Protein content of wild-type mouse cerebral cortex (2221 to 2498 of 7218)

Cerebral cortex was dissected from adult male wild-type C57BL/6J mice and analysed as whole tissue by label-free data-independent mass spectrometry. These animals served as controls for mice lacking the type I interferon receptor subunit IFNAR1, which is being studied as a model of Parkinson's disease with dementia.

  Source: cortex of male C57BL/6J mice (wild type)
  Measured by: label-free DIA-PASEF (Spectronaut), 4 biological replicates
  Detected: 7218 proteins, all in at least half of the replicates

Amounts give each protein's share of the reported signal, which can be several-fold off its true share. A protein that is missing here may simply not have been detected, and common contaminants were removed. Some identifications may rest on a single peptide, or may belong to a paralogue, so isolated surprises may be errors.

| symbol | name | amount (ppm) | found in |
| --- | --- | --- | --- |
| Atpif1 | Isoform of O35143, ATPase inhibitory factor 1 | 52 | 4/4 |
| Plppr2 | Phospholipid phosphatase-related protein type 2 | 52 | 4/4 |
| Ssr1 | Translocon-associated protein subunit alpha | 52 | 4/4 |
| Ralb | Ras-related protein Ral-B | 52 | 4/4 |
| Ppef2 | Serine/threonine-protein phosphatase with EF-hands 2 | 52 | 4/4 |
| Gtf2a1 | Transcription initiation factor IIA subunit 1 | 52 | 4/4 |
| Arhgef7 | Rho guanine nucleotide exchange factor 7 | 52 | 4/4 |
| Snrpa1 | U2 small nuclear ribonucleoprotein A' | 52 | 4/4 |
| Dgat1 | Diacylglycerol O-acyltransferase 1 | 52 | 4/4 |
| Adgrl2 | Isoform of Q8JZZ7, Adhesion G protein-coupled receptor L2 | 52 | 4/4 |
| Nanp | N-acylneuraminate-9-phosphatase | 52 | 4/4 |
| Pik3c3 | Phosphatidylinositol 3-kinase catalytic subunit type 3 | 51 | 4/4 |
| Psmf1 | Proteasome inhibitor PI31 subunit | 51 | 4/4 |
| Pak2 | Serine/threonine-protein kinase PAK 2 | 51 | 4/4 |
| Lsm3 | U6 snRNA-associated Sm-like protein LSm3 | 51 | 4/4 |
| Luc7l2 | Putative RNA-binding protein Luc7-like 2 | 51 | 4/4 |
| Pafah1b3 | Platelet-activating factor acetylhydrolase IB subunit alpha1 | 51 | 4/4 |
| Exoc4 | Exocyst complex component 4 | 51 | 4/4 |
| Acsl3 | Fatty acid CoA ligase Acsl3 | 51 | 4/4 |
| Erlin2 | Erlin-2 | 51 | 4/4 |
| Srpk2 | Isoform of O54781, SRSF protein kinase 2 | 51 | 4/4 |
| Ykt6 | Synaptobrevin homolog YKT6 | 51 | 4/4 |
| Fxn | Frataxin, mitochondrial | 51 | 4/4 |
| Vps51 | Vacuolar protein sorting-associated protein 51 homolog | 51 | 4/4 |
| Agap3 | Arf-GAP with GTPase, ANK repeat and PH domain-containing protein 3 | 51 | 4/4 |
| Git2 | Isoform of Q9JLQ2, ARF GTPase-activating protein GIT2 | 51 | 4/4 |
| Trappc11 | Trafficking protein particle complex subunit 11 | 51 | 4/4 |
| Adgrl1 | Isoform of Q80TR1, Adhesion G protein-coupled receptor L1 | 51 | 4/4 |
| Plcl2 | Inactive phospholipase C-like protein 2 | 51 | 4/4 |
| Vwa8 | von Willebrand factor A domain-containing protein 8 | 51 | 4/4 |
| Vps35l | VPS35 endosomal protein-sorting factor-like | 51 | 4/4 |
| Cd2bp2 | CD2 antigen cytoplasmic tail-binding protein 2 | 51 | 4/4 |
| Abce1 | ATP-binding cassette sub-family E member 1 | 51 | 4/4 |
| Lars1 | Leucine--tRNA ligase, cytoplasmic | 51 | 4/4 |
| Srsf4 | Serine/arginine-rich splicing factor 4 | 51 | 4/4 |
| Ttpal | Alpha-tocopherol transfer protein-like | 51 | 4/4 |
| Naa15 | Isoform of Q80UM3, N-alpha-acetyltransferase 15, NatA auxiliary subunit | 51 | 4/4 |
| Camk4 | Calcium/calmodulin-dependent protein kinase type IV | 51 | 4/4 |
| Adcy8 | Adenylate cyclase type 8 | 51 | 4/4 |
| Cul4a | Cullin-4A | 51 | 4/4 |
| Mien1 | Migration and invasion enhancer 1 | 51 | 4/4 |
| Dhrs7 | Dehydrogenase/reductase SDR family member 7 | 51 | 4/4 |
| Cygb | Cytoglobin | 51 | 4/4 |
| Efnb2 | Ephrin-B2 | 51 | 4/4 |
| Exoc7 | Exocyst complex component 7 | 51 | 4/4 |
| Adissp | Adipose-secreted signaling protein | 50 | 4/4 |
| Prr7 | Proline-rich protein 7 | 50 | 4/4 |
| Drg2 | Developmentally-regulated GTP-binding protein 2 | 50 | 4/4 |
| Chrm4 | Muscarinic acetylcholine receptor M4 | 50 | 4/4 |
| Gm43738 | Predicted gene 43738 | 50 | 4/4 |
| Acaca | Acetyl-CoA carboxylase 1 | 50 | 4/4 |
| Tbca | Tubulin-specific chaperone A | 50 | 4/4 |
| Akap5 | A-kinase anchor protein 5 | 50 | 4/4 |
| Mthfd1 | C-1-tetrahydrofolate synthase, cytoplasmic | 50 | 4/4 |
| Ero1b | ERO1-like protein beta | 50 | 4/4 |
| Hmgcs1 | Hydroxymethylglutaryl-CoA synthase, cytoplasmic | 50 | 4/4 |
| Ndufb1 | NADH dehydrogenase [ubiquinone] 1 beta subcomplex subunit 1 | 50 | 4/4 |
| Cfap418 | Cilia- and flagella-associated protein 418 | 50 | 4/4 |
| Ca14 | Carbonic anhydrase 14 | 50 | 4/4 |
| Mdga2 | Isoform of P60755, MAM domain-containing glycosylphosphatidylinositol anchor protein 2 | 50 | 4/4 |
| Lynx1 | Ly-6/neurotoxin-like protein 1 | 50 | 4/4 |
| Ggt7 | Glutathione hydrolase 7 | 50 | 4/4 |
| Lin7b | Protein lin-7 homolog B | 50 | 4/4 |
| Nfu1 | NFU1 iron-sulfur cluster scaffold homolog, mitochondrial | 50 | 4/4 |
| Ufc1 | Ubiquitin-fold modifier-conjugating enzyme 1 | 50 | 4/4 |
| Vac14 | Protein VAC14 homolog | 50 | 4/4 |
| Ajm1 | Apical junction component 1 homolog | 50 | 4/4 |
| Wipf3 | WAS/WASL-interacting protein family member 3 | 50 | 4/4 |
| Sik3 | Serine/threonine-protein kinase SIK3 | 50 | 4/4 |
| Nipsnap3b | Protein NipSnap homolog 3B | 50 | 4/4 |
| Eif3e | Eukaryotic translation initiation factor 3 subunit E | 50 | 4/4 |
| Oscp1 | Protein OSCP1 | 50 | 4/4 |
| Cope | Coatomer subunit epsilon | 50 | 4/4 |
| Prune1 | Exopolyphosphatase PRUNE1 | 50 | 4/4 |
| Abcb1a | ATP-dependent translocase ABCB1 | 50 | 4/4 |
| Acss1 | Acetyl-coenzyme A synthetase 2-like, mitochondrial | 50 | 4/4 |
| Fbll1 | RNA 2'-O-methyltransferase FBLL1 | 50 | 4/4 |
| Eci2 | Enoyl-CoA delta isomerase 2 | 50 | 4/4 |
| Prune2 | Protein prune homolog 2 | 50 | 4/4 |
| Ptbp1 | Polypyrimidine tract-binding protein 1 | 50 | 4/4 |
| Coa3 | Cytochrome c oxidase assembly factor 3 homolog, mitochondrial | 50 | 4/4 |
| Atg9a | Autophagy-related protein 9A | 50 | 4/4 |
| H1-2 | Histone H1.2 | 50 | 4/4 |
| Bcar1 | Breast cancer anti-estrogen resistance protein 1 | 50 | 4/4 |
| Smim15 | Small integral membrane protein 15 | 50 | 4/4 |
| Acsl4 | Long-chain-fatty-acid--CoA ligase 4 | 50 | 4/4 |
| Shisa9 | Protein shisa-9 | 50 | 4/4 |
| Yipf5 | Protein YIPF5 | 49 | 4/4 |
| Bcat1 | Isoform of P24288, Branched-chain-amino-acid aminotransferase | 49 | 4/4 |
| Derl1 | Derlin-1 | 49 | 4/4 |
| Adgrb1 | Adhesion G protein-coupled receptor B1 | 49 | 4/4 |
| Rpl23 | Large ribosomal subunit protein uL14 | 49 | 4/4 |
| Cald1 | Isoform of E9QA15, Caldesmon 1 | 49 | 4/4 |
| Rer1 | Protein RER1 | 49 | 4/4 |
| Cnih3 | Protein cornichon homolog 3 | 49 | 4/4 |
| Agrn | Isoform of A2ASQ1, Agrin | 49 | 4/4 |
| Smpd3 | Sphingomyelin phosphodiesterase 3 | 49 | 4/4 |
| Ezr | Ezrin | 49 | 4/4 |
| Tnpo1 | Transportin-1 | 49 | 4/4 |
| Q8C3W1 | Uncharacterized protein C1orf198 homolog | 49 | 4/4 |
| Cbs | Cystathionine beta-synthase | 49 | 4/4 |
| Map7d2 | MAP7 domain-containing protein 2 | 49 | 4/4 |
| Ufm1 | Ubiquitin-fold modifier 1 | 49 | 4/4 |
| Rgs17 | Regulator of G-protein signaling 17 | 49 | 4/4 |
| Ptgr2 | Prostaglandin reductase 2 | 49 | 4/4 |
| Fdx2 | Ferredoxin-2, mitochondrial | 49 | 4/4 |
| Ddhd1 | Isoform of Q80YA3, Phospholipase DDHD1 | 49 | 4/4 |
| Nectin1 | Nectin-1 | 49 | 4/4 |
| Nutf2 | Nuclear transport factor 2 | 49 | 4/4 |
| Cacna2d2 | Voltage-dependent calcium channel subunit alpha-2/delta-2 | 49 | 4/4 |
| Marchf5 | E3 ubiquitin-protein ligase MARCHF5 | 49 | 4/4 |
| Bcat2 | Branched-chain-amino-acid aminotransferase, mitochondrial | 49 | 4/4 |
| Arhgap32 | Rho GTPase-activating protein 32 | 49 | 4/4 |
| Agpat4 | 1-acyl-sn-glycerol-3-phosphate acyltransferase delta | 49 | 4/4 |
| Psme1 | Proteasome activator complex subunit 1 | 49 | 4/4 |
| Rheb | GTP-binding protein Rheb | 49 | 4/4 |
| Pdcd10 | Programmed cell death protein 10 | 48 | 4/4 |
| Cdc37 | Hsp90 co-chaperone Cdc37 | 48 | 4/4 |
| Mrtfb | Myocardin-related transcription factor B | 48 | 4/4 |
| Tmed9 | Transmembrane emp24 domain-containing protein 9 | 48 | 4/4 |
| Tmem9b | Transmembrane protein 9B | 48 | 4/4 |
| Stk25 | Serine/threonine-protein kinase 25 | 48 | 4/4 |
| Psmd8 | 26S proteasome non-ATPase regulatory subunit 8 | 48 | 4/4 |
| Pitrm1 | Presequence protease, mitochondrial | 48 | 4/4 |
| Ipcef1 | Interactor protein for cytohesin exchange factors 1 | 48 | 4/4 |
| Spata2l | Spermatogenesis-associated protein 2-like protein | 48 | 4/4 |
| Ankrd34a | Ankyrin repeat domain 34A | 48 | 4/4 |
| Sumo2 | Small ubiquitin-related modifier 2 | 48 | 4/4 |
| Elavl3 | ELAV-like protein 3 | 48 | 4/4 |
| Kiaa1549 | UPF0606 protein KIAA1549 | 48 | 4/4 |
| Chkb | Choline/ethanolamine kinase | 48 | 4/4 |
| Tsfm | Elongation factor Ts, mitochondrial | 48 | 4/4 |
| Kif5a | Kinesin heavy chain isoform 5A | 48 | 4/4 |
| Dnajb14 | DnaJ homolog subfamily B member 14 | 48 | 4/4 |
| Abhd6 | Monoacylglycerol lipase ABHD6 | 48 | 4/4 |
| Nid1 | Nidogen-1 | 48 | 4/4 |
| Sdhaf4 | Succinate dehydrogenase assembly factor 4, mitochondrial | 48 | 4/4 |
| Clpb | Mitochondrial disaggregase | 48 | 4/4 |
| Ift22 | Intraflagellar transport protein 22 homolog | 48 | 4/4 |
| Apba1 | Amyloid-beta A4 precursor protein-binding family A member 1 | 48 | 4/4 |
| Ptpn1 | Tyrosine-protein phosphatase non-receptor type 1 | 48 | 4/4 |
| Gnal | Guanine nucleotide-binding protein G(olf) subunit alpha | 48 | 4/4 |
| Fau | Ubiquitin-like FUBI-ribosomal protein eS30 fusion protein | 48 | 3/4 |
| Slc22a17 | Isoform of Q9D9E0, Solute carrier family 22 member 17 | 48 | 4/4 |
| Csnk1d | Casein kinase I isoform delta | 48 | 4/4 |
| Ddhd2 | Triacylglycerol hydrolase DDHD2 | 48 | 4/4 |
| Serpina1b | Alpha-1-antitrypsin 1-2 | 48 | 4/4 |
| Ube2f | NEDD8-conjugating enzyme UBE2F | 48 | 4/4 |
| Cyb5r1 | NADH-cytochrome b5 reductase 1 | 48 | 4/4 |
| Bcr | Breakpoint cluster region protein | 48 | 4/4 |
| Mtfr1l | Mitochondrial fission regulator 1-like | 48 | 4/4 |
| Acta1 | Actin, alpha skeletal muscle | 48 | 4/4 |
| Oplah | 5-oxoprolinase | 48 | 4/4 |
| Tom1 | Target of Myb1 membrane trafficking protein | 47 | 4/4 |
| Uqcc2 | Ubiquinol-cytochrome c reductase complex assembly factor 2 | 47 | 4/4 |
| Ahnak2 | Isoform of E9PYB0, AHNAK nucleoprotein 2 | 47 | 4/4 |
| Hectd4 | HECT domain E3 ubiquitin protein ligase 4 | 47 | 4/4 |
| Eif3d | Eukaryotic translation initiation factor 3 subunit D | 47 | 4/4 |
| Prps2 | Ribose-phosphate pyrophosphokinase 2 | 47 | 4/4 |
| Shroom2 | Protein Shroom2 | 47 | 4/4 |
| Yipf4 | Protein YIPF4 | 47 | 4/4 |
| Mbnl2 | Muscleblind-like protein 2 | 47 | 4/4 |
| Sez6l | Seizure 6-like protein | 47 | 4/4 |
| Creld1 | Protein disulfide isomerase Creld1 | 47 | 4/4 |
| Supt4h1a/Supt4h1b | Transcription elongation factor SPT4-A | 47 | 4/4 |
| Nckipsd | NCK-interacting protein with SH3 domain | 47 | 4/4 |
| Prex1 | Phosphatidylinositol 3,4,5-trisphosphate-dependent Rac exchanger 1 protein | 47 | 4/4 |
| Galk1 | Galactokinase | 47 | 4/4 |
| Pcbp3 | Poly(rC)-binding protein 3 | 47 | 4/4 |
| Cpsf6 | Cleavage and polyadenylation specificity factor subunit 6 | 47 | 4/4 |
| Ptrh2 | Peptidyl-tRNA hydrolase 2, mitochondrial | 47 | 4/4 |
| Rpl18 | Large ribosomal subunit protein eL18 | 47 | 4/4 |
| Brsk2 | Serine/threonine-protein kinase BRSK2 | 47 | 4/4 |
| Bbs7 | BBSome complex member BBS7 | 47 | 3/4 |
| Itgb5 | Integrin beta-5 | 47 | 3/4 |
| Puf60 | Poly(U)-binding-splicing factor PUF60 | 47 | 4/4 |
| Ubxn1 | UBX domain-containing protein 1 | 47 | 4/4 |
| Ftl1 | Isoform of P29391, Ferritin | 47 | 4/4 |
| Ptp4a2 | Protein tyrosine phosphatase type IVA 2 | 47 | 4/4 |
| Cox7a2l | Cytochrome c oxidase subunit 7A2-like, mitochondrial | 47 | 4/4 |
| Naaa | N-acylethanolamine-hydrolyzing acid amidase | 47 | 4/4 |
| Tmem132b | Transmembrane protein 132B | 47 | 4/4 |
| Mt1 | Metallothionein-1 | 47 | 4/4 |
| Mmab | Corrinoid adenosyltransferase MMAB | 47 | 4/4 |
| Trio | Triple functional domain protein | 47 | 4/4 |
| Gabbr1 | Gamma-aminobutyric acid type B receptor subunit 1 | 47 | 4/4 |
| Fam13c | Protein FAM13C | 47 | 4/4 |
| Sf3b1 | Splicing factor 3B subunit 1 | 47 | 4/4 |
| Mboat7 | Membrane-bound acylglycerophosphatidylinositol O-acyltransferase MBOAT7 | 47 | 4/4 |
| Ddc | Aromatic-L-amino-acid decarboxylase | 47 | 4/4 |
| Wwp2 | NEDD4-like E3 ubiquitin-protein ligase WWP2 | 47 | 4/4 |
| Efr3a | Protein EFR3 homolog A | 47 | 4/4 |
| Gsta4 | Glutathione S-transferase A4 | 47 | 4/4 |
| Cdk18 | Cyclin-dependent kinase 18 | 47 | 4/4 |
| Abhd17a | Alpha/beta hydrolase domain-containing protein 17A | 47 | 4/4 |
| Znf207 | BUB3-interacting and GLEBS motif-containing protein ZNF207 | 46 | 4/4 |
| Rab4b | Ras-related protein Rab-4B | 46 | 4/4 |
| Wdr54 | WD repeat-containing protein 54 | 46 | 4/4 |
| Exoc2 | Exocyst complex component 2 | 46 | 4/4 |
| Crtc1 | CREB-regulated transcription coactivator 1 | 46 | 4/4 |
| Slc39a10 | Zinc transporter ZIP10 | 46 | 4/4 |
| Uba2 | SUMO-activating enzyme subunit 2 | 46 | 4/4 |
| Scn3b | Sodium channel regulatory subunit beta-3 | 46 | 4/4 |
| Etfdh | Electron transfer flavoprotein-ubiquinone oxidoreductase, mitochondrial | 46 | 4/4 |
| Mob4 | MOB-like protein phocein | 46 | 4/4 |
| Anp32e | Isoform of P97822, Acidic leucine-rich nuclear phosphoprotein 32 family member E | 46 | 4/4 |
| Bcs1l | Mitochondrial chaperone BCS1 | 46 | 4/4 |
| Myo1d | Unconventional myosin-Id | 46 | 4/4 |
| Pigs | GPI-anchor transamidase component PIGS | 46 | 4/4 |
| Atad3a | ATPase family AAA domain-containing protein 3A | 46 | 4/4 |
| Macroh2a2 | Core histone macro-H2A.2 | 46 | 4/4 |
| Cnih4 | Protein cornichon homolog 4 | 46 | 4/4 |
| Pithd1 | PITH domain-containing protein 1 | 46 | 4/4 |
| Cat | Catalase | 46 | 4/4 |
| Kpna6 | Importin subunit alpha-7 | 46 | 4/4 |
| Rrn3 | RNA polymerase I-specific transcription initiation factor RRN3 | 46 | 4/4 |
| Dnajb6 | DnaJ homolog subfamily B member 6 | 46 | 4/4 |
| Inpp5j | Phosphatidylinositol 4,5-bisphosphate 5-phosphatase A | 46 | 4/4 |
| Aldh9a1 | 4-trimethylaminobutyraldehyde dehydrogenase | 46 | 4/4 |
| Srsf5 | Serine/arginine-rich splicing factor 5 | 46 | 4/4 |
| Btbd8 | BTB/POZ domain-containing protein 8 | 46 | 4/4 |
| Tbc1d17 | TBC1 domain family member 17 | 46 | 4/4 |
| Rbfox3 | RNA binding protein fox-1 homolog 3 | 46 | 4/4 |
| Adgrl3 | Adhesion G protein-coupled receptor L3 | 46 | 4/4 |
| Tmed4 | Transmembrane emp24 domain-containing protein 4 | 46 | 4/4 |
| Ppp6r2 | Serine/threonine-protein phosphatase 6 regulatory subunit 2 | 46 | 4/4 |
| Lpgat1 | Isoform of Q91YX5, Acyl-CoA:lysophosphatidylglycerol acyltransferase 1 | 46 | 4/4 |
| Fgg | Fibrinogen gamma chain | 46 | 4/4 |
| Trp53i11 | Tumor protein p53-inducible protein 11 | 46 | 4/4 |
| Kcna2 | Potassium voltage-gated channel subfamily A member 2 | 46 | 4/4 |
| Nedd4 | E3 ubiquitin-protein ligase NEDD4 | 46 | 4/4 |
| Preb | Guanine nucleotide-exchange factor SEC12 | 46 | 4/4 |
| Ube2z | Ubiquitin-conjugating enzyme E2 Z | 46 | 4/4 |
| Agpat5 | 1-acyl-sn-glycerol-3-phosphate acyltransferase epsilon | 46 | 4/4 |
| Ppp2r5b | Serine/threonine-protein phosphatase 2A 56 kDa regulatory subunit beta isoform | 46 | 4/4 |
| Camk1d | Calcium/calmodulin-dependent protein kinase type 1D | 46 | 4/4 |
| Sec61b | Protein transport protein Sec61 subunit beta | 46 | 4/4 |
| Bcl2l13 | Bcl-2-like protein 13 | 46 | 4/4 |
| Cav1 | Caveolin-1 | 46 | 4/4 |
| Wnk1 | Serine/threonine-protein kinase WNK1 | 46 | 4/4 |
| Arsg | Arylsulfatase G | 46 | 3/4 |
| Sdf2 | Stromal cell-derived factor 2 | 46 | 4/4 |
| Sar1b | Small COPII coat GTPase SAR1B | 46 | 4/4 |
| Larp1 | La-related protein 1 | 46 | 4/4 |
| Rpa2 | Replication protein A 32 kDa subunit | 46 | 4/4 |
| Mcee | Methylmalonyl-CoA epimerase, mitochondrial | 46 | 4/4 |
| Tmem14c | Transmembrane protein 14C | 46 | 4/4 |
| Lgi3 | Leucine-rich repeat LGI family member 3 | 46 | 4/4 |
| Rabep1 | Rab GTPase-binding effector protein 1 | 45 | 4/4 |
| Mrpl40 | Large ribosomal subunit protein mL40 | 45 | 4/4 |
| Dgkq | Diacylglycerol kinase theta | 45 | 4/4 |
| Rexo2 | Oligoribonuclease, mitochondrial | 45 | 4/4 |
| Cdk14 | Cyclin-dependent kinase 14 | 45 | 4/4 |
| Hars2 | Histidine--tRNA ligase, mitochondrial | 45 | 4/4 |
| Dgkz | Isoform of Q80UP3, Diacylglycerol kinase | 45 | 4/4 |
| Eif4g2 | Isoform of Q62448, Eukaryotic translation initiation factor 4 gamma 2 | 45 | 4/4 |
| Atp6ap2 | Renin receptor | 45 | 4/4 |
| Snrpb | Small nuclear ribonucleoprotein-associated protein B | 45 | 4/4 |
| Il33 | Interleukin-33 | 45 | 3/4 |
| Myo1g | Unconventional myosin-Ig | 45 | 4/4 |
| Asphd2 | Aspartate beta-hydroxylase domain-containing protein 2 | 45 | 4/4 |
| Emc2 | ER membrane protein complex subunit 2 | 45 | 4/4 |
| Mturn | Maturin | 45 | 4/4 |
| Xrn2 | 5'-3' exoribonuclease 2 | 45 | 4/4 |
| Tpp1 | Tripeptidyl-peptidase 1 | 45 | 4/4 |
| Csdc2 | Cold shock domain-containing protein C2 | 45 | 4/4 |
| Lclat1 | Lysocardiolipin acyltransferase 1 | 45 | 4/4 |
| Fbxo10 | F-box only protein 10 | 45 | 4/4 |
| Camsap2 | Calmodulin-regulated spectrin-associated protein 2 | 45 | 4/4 |
| Tfam | Transcription factor A, mitochondrial | 45 | 4/4 |
| Rps24 | Small ribosomal subunit protein eS24 | 45 | 4/4 |
| Dglucy | D-glutamate cyclase, mitochondrial | 45 | 4/4 |
| Prkaa2 | 5'-AMP-activated protein kinase catalytic subunit alpha-2 | 45 | 4/4 |
| Celf4 | CUGBP Elav-like family member 4 | 45 | 4/4 |
| Bclaf1 | Bcl-2-associated transcription factor 1 | 45 | 4/4 |
| Nova2 | RNA-binding protein Nova-2 | 45 | 4/4 |
| Dcun1d1 | DCN1-like protein 1 | 45 | 4/4 |
| Psmd4 | 26S proteasome non-ATPase regulatory subunit 4 | 45 | 4/4 |